## Rattus norvegicus ubiquitinyl hydrolase 1 (Otud6b) [D3ZGY2]

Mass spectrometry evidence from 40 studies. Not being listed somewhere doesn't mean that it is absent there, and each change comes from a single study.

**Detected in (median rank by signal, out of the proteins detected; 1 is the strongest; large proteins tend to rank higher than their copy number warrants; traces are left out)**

kidney tubules — #720 of 5900 (1 study)
cerebellar white matter — #1300 of 4900 (1 study)
cerebellum molecular layer — #1600 of 5100 (1 study)
cardiomyocytes — #1600 of 4000 (1 study)
RCS cells — #1500 of 3400 (1 study)
oligodendrocyte precursor cells — #1500 of 3400 (1 study)
INS-1E cells — #2800 of 10000 (1 study)
PC12 cells — #1800 of 3700 (2 studies, 1200 to 2400)
neurointermediate lobe of pituitary — #2500 of 7800 (1 study)
cortical neurons — #1700 of 3300 (2 studies, 1200 to 2200)
brain — #2400 of 6100 (2 studies, 2100 to 2800)
INS-1 cells — #2200 of 5000 (1 study)
medial amygdala — #2200 of 4500 (1 study)
heart primordium — #2900 of 7200 (1 study)
primitive heart tube — #2900 of 7100 (1 study)
R28 cells — #2300 of 4200 (1 study)
right ventricle — #2600 of 5300 (1 study)
left atrium — #2700 of 5600 (1 study)
astrocytes — #2200 of 3700 (1 study)
hippocampus — #2500 of 4800 (5 studies, 1900 to 3800)
right atrium — #2800 of 5700 (1 study)
left ventricle — #2700 of 5400 (1 study)
cultured neuronal cells — #3000 of 6300 (1 study)
nucleus accumbens — #2900 of 5900 (2 studies, 2000 to 3800)
heart left ventricle — #2300 of 3600 (2 studies, 2200 to 2400)
heart — #2600 of 4500 (4 studies, 1100 to 3300)
trigeminal ganglion — #2800 of 4800 (1 study)
skeletal muscle — #2400 of 3400 (1 study)
glomerulus — #3200 of 6200 (1 study)
cerebral cortex — #2700 of 3900 (1 study)
spinal cord — #3600 of 6700 (2 studies, 3400 to 3700)
frontal cortex — #3800 of 6700 (1 study)
bone marrow mesenchymal stromal cells — #4400 of 7300 (1 study)
kidney — #4200 of 6500 (2 studies, 3600 to 4700)

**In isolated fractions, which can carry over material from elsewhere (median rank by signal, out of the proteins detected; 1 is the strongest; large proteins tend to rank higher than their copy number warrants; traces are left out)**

INS-1E cells, cytoplasm — #1200 of 6800 (1 study)

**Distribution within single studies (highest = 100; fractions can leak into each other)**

fractions of INS-1E cells: cytoplasm 100, whole 26, membranes 2, nucleus 1

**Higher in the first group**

left ventricular myocardium of adult male Sprague-Dawley rats; 4 h after 13.5 min ischemia-reperfusion vs early time point, without preconditioning: 1.4x (n=8)

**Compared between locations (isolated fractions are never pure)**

Rattus norvegicus INS-1E cells; cytoplasm vs total lysate: 2.6x higher (n=3)
Rattus norvegicus INS-1E cells; membrane fraction vs total lysate: 16x lower (n=3)
Rattus norvegicus INS-1E cells; nucleus vs total lysate: 26x lower (n=3)
Rattus norvegicus; leg muscle vs kidney: 1.9x higher (n=4)